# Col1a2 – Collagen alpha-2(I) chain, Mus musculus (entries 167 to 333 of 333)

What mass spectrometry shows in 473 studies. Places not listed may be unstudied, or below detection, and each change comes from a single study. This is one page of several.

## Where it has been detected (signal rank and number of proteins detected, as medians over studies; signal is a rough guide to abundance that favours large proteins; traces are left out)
- somites — #4500 of 7800 (1 study)
- astrocytes — #4400 of 6800 (2 studies, 3700 to 5000)
- striatum — #4500 of 7200 (2 studies, 3500 to 5500)
- round spermatids — #4800 of 7000 (1 study)
- anterior presomitic mesoderm — #5400 of 7800 (1 study)

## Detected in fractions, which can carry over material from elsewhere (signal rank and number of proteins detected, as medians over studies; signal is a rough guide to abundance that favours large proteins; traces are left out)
- liver, extracellular matrix — #1 of 2800 (1 study)
- fibroblasts, culture medium — #2 of 1900 (2 studies, 1 to 4)
- tail tendon, high salt/SDS extract — #2 of 1100 (1 study)
- pancreas, extracellular matrix-enriched fraction — #3 of 1200 (1 study)
- pancreas, extracellular matrix — #2 of 200 (1 study)
- MC3T3-E1 osteoblasts, extracellular vesicles — #4 of 650 (1 study)
- dermal fibroblasts, culture medium — #4 of 510 (3 studies, 3 to 11)
- embryonic fibroblasts, culture medium — #8 of 2300 (2 studies, 2 to 15)
- 3T3-J2 fibroblasts, culture medium — #6 of 1100 (1 study)
- HEp3 xenograft tumor, extracellular matrix (Homo sapiens with Mus musculus) — #6 of 180 (1 study)
- prostate dorsolateral lobe, extracellular matrix — #18 of 1200 (1 study)
- pancreatic stellate cells, culture medium — #9 of 260 (1 study)
- mouse embryonic fibroblasts, extracellular vesicles — #11 of 380 (1 study)
- heart, decellularized extracellular matrix — #35 of 2600 (1 study)
- astrocytes, culture medium — #49 of 3400 (1 study)
- cardiac fibroblasts, culture medium — #5 of 34 (1 study)
- C2C12 myotubes, culture medium — #32 of 1200 (1 study)
- liver, decellularized extracellular matrix — #9 of 87 (1 study)
- skeletal muscle, insoluble fraction — #52 of 1800 (1 study)
- kidney, decellularized extracellular matrix — #15 of 110 (1 study)
- tail tendon, soluble fraction — #81 of 2600 (1 study)
- embryonic fibroblasts, chromatin gradient fraction 4 — #84 of 1900 (1 study)
- C2C12 cells, extracellular vesicles — #60 of 540 (1 study)
- dermal fibroblasts, extracellular matrix — #44 of 180 (2 studies, 20 to 69)
- embryonic fibroblasts, chromatin gradient fraction 5 — #81 of 570 (1 study)
- embryonic fibroblasts, chromatin gradient fraction 2 — #160 of 1900 (1 study)
- SCLC cells, extracellular vesicles — #180 of 2300 (1 study)
- blood plasma, VLDL — #50 of 170 (1 study)
- primary myoblasts, cytoplasm — #250 of 3800 (1 study)
- 9091 pancreatic cancer cells, culture medium — #250 of 2700 (1 study)
- embryonic fibroblasts, chromatin gradient fraction 3 — #170 of 990 (1 study)
- blood serum, VLDL — #180 of 960 (1 study)
- spinal cord, insoluble fraction — #370 of 3800 (1 study)
- skeletal muscle, myofibrillar fraction — #220 of 1100 (1 study)
- lung, nuclear extract — #630 of 7400 (1 study)
- lung, insoluble fraction — #330 of 2000 (1 study)
- brain and spinal cord, myelin — #550 of 4400 (1 study)
- urinary bladder, integral membranes — #360 of 1800 (1 study)
- sciatic nerve, myelin — #280 of 1000 (1 study)
- brain endothelial cells, culture medium — #470 of 2000 (1 study)
- small intestinal epithelial cells, cytosol — #740 of 4900 (1 study)
- embryonic fibroblasts, membranes — #760 of 3700 (1 study)
- dermal microvascular endothelial cells, extracellular vesicles — #720 of 3300 (1 study)
- brown adipose tissue, mitochondria — #830 of 4300 (1 study)
- brain endothelial cells, extracellular vesicles — #930 of 4900 (1 study)
- brown adipocytes, mitochondria — #800 of 3200 (1 study)
- hepatic stellate cells, cytosol — #900 of 3100 (1 study)
- gonadal white adipocytes, culture medium — #1600 of 6900 (1 study)
- kidney, nuclear extract — #1700 of 7200 (1 study)
- small intestinal epithelial cells, membranes — #1800 of 6400 (1 study)

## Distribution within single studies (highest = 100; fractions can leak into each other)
- right atrium 100, left atrium 63, left ventricle 14, right ventricle 10
- skeletal muscle 100, spleen 28, lung 18, heart 16, down to liver 11
- kidney 100, liver 49, brain 18
- tendon 100, muscle-tendon junction 30, skeletal muscle 17
- cultured microglia 100, BV-2 cells 1
- cerebral cortex 100, cerebellum 70, hippocampus 50
- kidney 100, liver 50, brain 32
- subcutaneous white adipose tissue 100, skeletal muscle 56, gonadal adipose tissue 16, stomach 13, down to spleen 1
- paw skin 100, sciatic nerve 74, dorsal root ganglion 34, dorsal spinal cord 2

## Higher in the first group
- conditioned medium of lethally irradiated mouse 3T3-J2 fibroblast feeder cells; low-quality vs standard-quality feeder layer, medium at 6 h: 4.8x (n=3)
- conditioned medium of lethally irradiated mouse 3T3-J2 fibroblast feeder cells; low-quality vs standard-quality feeder layer, medium at 16 h: 7.3x (n=3)
- secreted proteins in concentrated culture supernatant of mouse 9091 pancreatic cancer cells; trametinib plus nintedanib (3 days) vs untreated: 1.7x (n=3)
- primary B cells from mouse lymph nodes; activated vs naive: quantified only in Activated control (n=3)
- small extracellular vesicles from mouse brain endothelial cells; 1 µM angiotensin II vs control: 2.2x (n=3)
- C2C12 mouse myotubes; T-cadherin siRNA vs control siRNA: 2.2x (n=4)
- EpCAM+ colonic epithelial cells sorted from distal colon of C57BL/6 mice; wild-type C. rodentium-attached cells (6 dpi) vs uninfected: 1.9x (n=3)
- EpCAM+ colonic epithelial cells sorted from distal colon of C57BL/6 mice; CRM12 C. rodentium-attached cells (6 dpi) vs uninfected: 1.6x (n=3)
- EpCAM+ colonic epithelial cells sorted from distal colon of C57BL/6 mice; C. rodentium-attached vs non-attached cells, wild-type infection at 6 dpi: 2.6x (n=3)
- mouse embryonic fibroblasts and early iPSC colonies during reprogramming with Yamanaka factors; CYLD-deficient vs wild-type, day 3 of reprogramming: 1.8x (n=3)
- mouse embryonic fibroblasts; CLPP siRNA vs control, both treated with 1.5 mM IMT for 48 h: 1.8x (n=4)
- epididymal visceral white adipose tissue of mice; 4 weeks high-fat diet then 4 weeks chow vs 8 weeks regular chow: 3.2x (n=5)
- hearts of C57BL/6J mice; Ant1 knockout vs wild type: quantified only in Ant1 knockout (n=3)
- hearts of mice; AAV wild-type Rbm20 vs PBS, in wild-type mice: 1.6x (n=4)
- NP-40 soluble fraction of left ventricles of 14-17 week old mice; Rbm20 P635L knock-in vs wild type: 1.9x (n=6)
- NP-40 soluble fraction of left ventricles of 14-17 week old mice; Rbm20 R636Q knock-in vs wild type: 1.4x (n=6)
- left ventricular heart tissue of mice with cardiomyocyte-selective Rhot1/2 deletion or controls; cardiomyocyte Rhot1/2 knockout vs control, at 4 weeks of age: 1.3x (n=6)
- inguinal white adipose tissue of adult male C57BL/6J mice; high-fat diet-induced obesity vs chow-fed control: 2.5x (n=5)
- kidney of adult mice; unilateral ureteral obstruction vs sham operation: 11x (n=5)
- kidney of mice with hepatocyte-specific Uox deletion and control mice; liver-specific Uox knockout vs control: 2.7x (n=6)
- left ventricle of male C57BL/6J mice; old (20 months) vs young (3 months): 2x (n=5)
- liver of C57BL/6N-background mice; Apc/Smad4 intestinal cancer cachexia vs wild-type littermates, males: 1.4x (n=2)
- liver of male C57BL/6 mice; CCl4 vs olive oil control: 1.6x (n=3)
- livers of adult female mice after 24 h fasting; hepatocyte Tsc1 knockout with RagA GTP vs wild type: 3x (n=4)
- liver of mice; advanced NASH (fibrotic) vs normal: 4.8x (n=8)
- lung of adult C57BL/6J mice; bleomycin (21 days) vs PBS, in wild type: 1.4x (n=3)
- pancreatic islets of female mice; beta-cell Vps41 knockout vs floxed control: 7.4x (n=3)
- primary myoblasts isolated from mouse gastrocnemius muscle and expanded in culture; ERK inhibitor (24 h) vs DMSO: 1.9x (n=3)
- right ventricle of mice; Pkp2 conditional knockout vs control: 1.5x (n=5)
- sorted male germ cells from mouse testis; zygotene vs leptotene spermatocytes: quantified only in Zygotene (n=3)
- superior mesenteric artery of 14-week-old mice; smooth muscle-specific LRP1 knockout vs wild type: 5.4x (n=4)
- testis of 11-month-old male mice; human aromatase overexpression (AROM+) vs wild type: 15x (n=3)
- 24 h urine collections from adult LRP2(fl/fl);apoE-Cre mice; proximal tubule megalin deletion vs Cre-negative control, before cardiac arrest and CPR: 17x (n=2)

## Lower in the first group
- aorta of Ldlr-deficient mice; high-fat diet vs regular chow diet, 6 months: 1.9x (n=4)
- blood plasma of C57BL/6 (Black) mice; 5 days after Trypanosoma brucei brucei infection vs before infection, in control Black mice: 12x (n=4)
- blood plasma of haptoglobin-knockout mice; 5 days after Trypanosoma brucei brucei infection vs before infection, in haptoglobin-knockout mice: 25x (n=4)
- blood plasma of C57BL/6 (Black) mice; 12 days after Trypanosoma brucei brucei infection vs before infection, in control Black mice: 11x (n=3)
- blood plasma of haptoglobin-knockout mice; 12 days after Trypanosoma brucei brucei infection vs before infection, in haptoglobin-knockout mice: 13x (n=3)
- serum of mice; H. pylori gavage (4 weeks) vs water gavage: 33x (n=6)
- brain of C57BL/6J mice; 4 weeks vs 1 week of age: 3x (n=9)
- mitochondria isolated from immortalized mouse brown adipocytes differentiated in culture; Mtch2 siRNA knockdown vs control siRNA: 2x (n=4)
- brown adipose tissue of mice; Emc3 knockout vs floxed control: 2x (n=3)
- C2C12 mouse myoblast cells; Zbed6 knockout vs wild type: 1.9x
- conditioned serum-free medium of differentiated C2C12 myotubes; AICAR (0.5 mM, 6 h) vs untreated: 1.9x (n=5)
- C2C12 mouse myotubes; sorafenib vs DMSO: 4.4x (n=3)
- carotid artery and aortic vessel segments of ApoE-/- C57BL/6J mice on a high-fat diet after tandem stenosis surgery; unstable plaque vs healthy plaque-free artery: 2x (n=8)
- cerebrospinal fluid of mice; 18 months vs 3 months of age, A30P transgenic: 2.3x (n=6)
- decellularized extracellular matrix of colon from mice; DSS colitis day 80 vs healthy: 6.4x (n=5)
- mouse embryonic fibroblasts and early iPSC colonies during reprogramming with Yamanaka factors; CYLD-deficient vs wild-type, day 4 of reprogramming: 1.6x (n=3)
- mouse embryonic fibroblasts and early iPSC colonies during reprogramming with Yamanaka factors; day 3 vs day 0 of reprogramming, wild-type: 5.8x (n=3)
- mouse embryonic fibroblasts and early iPSC colonies during reprogramming with Yamanaka factors; day 3 vs day 0 of reprogramming, CYLD-deficient: 2.9x (n=3)
- mouse embryonic fibroblasts with wild-type eIF2α (S/S); 200 nM halofuginone (5 h) vs untreated, in eIF2α S/S cells: 4.4x (n=2)
- mouse embryonic fibroblasts with non-phosphorylatable eIF2α (S51A, A/A); 200 nM halofuginone (5 h) vs untreated, in eIF2α A/A cells: 2.6x (n=2)
- TRF2ts Trf2-/-;p53-/- mouse embryonic fibroblasts; Ube2d3 knockdown vs control shRNA, both after 3 h telomere uncapping at 37 °C: 1.8x (n=3)
- immortalized mouse embryonic fibroblasts; Lonp1 siRNA knockdown (48 h) vs non-targeting siRNA: 12x (n=3)
- immortalized mouse embryonic fibroblasts; Clpp knockout plus Lonp1 knockdown vs control: 2.9x (n=3)
- immortalized mouse embryonic fibroblasts; Lonp1 siRNA knockdown vs non-targeting siRNA, both in Clpp knockout cells: 4.2x (n=3)
- conditioned Opti-MEM medium (secretome) of doxycycline-induced Cas9 mouse embryonic fibroblasts; Dmxl1 and Dmxl2 double knockout vs control sgRNA: 14x (n=5)
- mouse embryonic fibroblasts; 1.5 mM IMT (48 h) vs untreated control: 2.3x (n=4)
- medium conditioned for 24 h by gonadal white adipose tissue adipocytes from high-fat-diet-fed mice; medium from Atg7 knockout adipocytes vs medium from wild type adipocytes, both on high-fat diet: 5.8x (n=4)
- hippocampus of adult male C57BL/6N mice; pilocarpine-induced status epilepticus vs mock treatment, both 24 h after, diazepam given to both: 1.4x (n=4)
- mouse HL-1 cardiomyocyte cells; hypoxia (10% O2) 48 h vs normoxia: 3.9x (n=3)
- paraffin-embedded ileum of female C57BL/6 mice; Schistosoma mansoni infection (7 weeks) vs uninfected: 3.1x (n=3)
- kidney of C57BL/6J mice; 4 weeks vs 1 week of age: 5.3x (n=10)
- liver of mice; liver-specific Lonp1 knockout vs wild type: 1.9x (n=3)
- lung of adult C57BL/6J mice; Adh5 knockout vs wild type, both bleomycin-treated: 1.3x (n=3)
- quiescent primary lung fibroblasts from mice, grown to confluence in culture; 450 mOsm/l medium vs 350 mOsm/l control, both at 37 °C: 1.8x (n=2)
- matrix vesicles isolated from extracellular matrix of MC3T3-E1 mouse osteoblast cultures; day 21 vs day 7 of osteogenic differentiation: 2x (n=3)
- mouse NIH-3T3 fibroblasts; valinomycin vs vehicle: 5.1x (n=3)
- mouse NIH/3T3 fibroblasts; cycloheximide vs control: 1.9x (n=4)
- NIH3T3 mouse fibroblast stable clones expressing human Erk1; Erk1 R84S vs wild-type Erk1, day 3: 1.6x (n=3)
- NIH3T3 mouse fibroblast stable clones expressing human Erk1; Erk1 R84H vs wild-type Erk1, day 3: 2.2x (n=3)
- paw skin (dermis and epidermis) of C57BL/6J mice; 14-week-old vs 4-week-old females: 4.1x (n=4)
- cultured NG2-positive pericytes from mouse skin; siRNA knockdown vs negative control siRNA: 3.1x (n=3)
- mouse Pfa1 cells; BSO for 14 h vs untreated, in Txnrd1 knockout cells: 2.5x (n=5)
- primary hepatocytes isolated from liver of adult male C57BL/6NTac mice and 2D-cultured vs liver of adult male C57BL/6NTac mice; 24 h 2D culture of primary hepatocytes vs whole liver: 15x (n=8)
- sciatic nerve of 4-week-old male mice; spared nerve injury vs sham surgery, 14 days after: 1.7x (n=6)
- sorted male germ cells from mouse testis; early diplotene vs late pachytene spermatocytes: quantified only in Late pachytene (n=3)
- tail tendon of 18-week-old female C57BL/6J mice, high-salt and SDS extract fraction; oim/oim vs wild type, C57BL/6J background: 11x (n=3)
- tail tendon of 18-week-old female C57BL/6N mice, high-salt and SDS extract fraction; Col1a2 null (tm1b) vs wild type, C57BL/6N background: 310x (n=3)

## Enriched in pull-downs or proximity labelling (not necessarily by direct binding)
- anti-HDAC6 pull-downs from mouse fibroblast cells; HDAC6 pull-down in wild-type vs HDAC6 knockout cells, both treated with MG132: 24x (n=3)
- anti-FLAG pull-downs from conditionally immortalized mouse podocytes (hsMPs) expressing 3XFLAG-tagged protein; 3XFLAG-YAP pull-down vs 3XFLAG-Ruby pull-down: quantified only in YAP bait (n=5)
- sciatic nerve axoplasm of mice, pulled down with biotinylated RNA; B2 SINE 5' fragment RNA pull-down vs biotin-only pull-down: 4.4x (n=3)
- sciatic nerve axoplasm of mice, pulled down with biotinylated RNA; B2 SINE 3' fragment RNA pull-down vs biotin-only pull-down: 3.3x (n=3)

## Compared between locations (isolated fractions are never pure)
- Mus musculus; brain capillary fraction vs whole brain lysate: 23x higher (n=4)
- Mus musculus; dorsal spinal cord vs dorsal root ganglia: 13x lower (n=6)
- Mus musculus; heart vs skeletal muscle: 6.2x lower (n=4)
- Mus musculus; kidney vs brain: 5.4x higher (n=2)
- Mus musculus; kidney vs brain: 3.1x higher (n=2)
- Mus musculus nuclear extract; kidney vs liver, ZT4: 3.2x higher (n=3)
- Mus musculus nuclear extract; kidney vs liver, ZT7: 3.6x higher (n=3)
- heart tissue of mice; left atrium vs left ventricle: 4.6x higher (n=3)
- Mus musculus; liver vs brain: 2.7x higher (n=2)
- Mus musculus; liver vs brain: 1.6x higher (n=2)
- Mus musculus nuclear extract; lung vs liver, ZT7: 2.2x higher (n=3)
- Mus musculus nuclear extract; lung vs liver, ZT10: 12x higher (n=3)
- Mus musculus; sorted mast cells vs total peritoneal exudate cells: 7.8x lower (n=6)
- heart tissue of mice; right atrium vs right ventricle: 10x higher (n=3)
- myosin-heavy-chain-immunolabeled, laser-microdissected skeletal muscle fibers from soleus and tibialis anterior of wild-type mice; type IIx vs type I fibers: 2.9x lower (n=13)
- Mus musculus; epithelial cell-enriched fraction vs whole jejunum tissue: 13x lower (n=9)
- soleus muscle of mice, dissected into parts; tendon vs central muscle: 5x higher (n=4)

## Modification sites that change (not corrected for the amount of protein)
- T1289 phosphorylation (Q01149): mouse 3T3-L1 adipocytes differentiated in culture; chronic insulin vs untreated, both insulin-stimulated: 2.3x higher (n=4)
- T1289 phosphorylation (Q01149): mouse 3T3-L1 adipocytes differentiated in culture; dexamethasone vs untreated, both insulin-stimulated: 1.8x higher (n=4)